Title: VPS26A (VPS26, retromer complex component A) in Chlorocebus sabaeus

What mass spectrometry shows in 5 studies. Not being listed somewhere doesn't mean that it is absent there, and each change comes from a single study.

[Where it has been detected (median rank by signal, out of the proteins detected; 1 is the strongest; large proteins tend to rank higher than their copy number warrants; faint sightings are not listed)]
• COS-7 cells [#640 of 7900 (1 study)]
• Vero E6 cells [#950 of 5100 (2 studies, 820 to 1100)]
• Vero E6 cells (Chlorocebus sabaeus with Severe acute respiratory syndrome coronavirus 2) [#1100 of 4300 (4 studies, 580 to 2400)]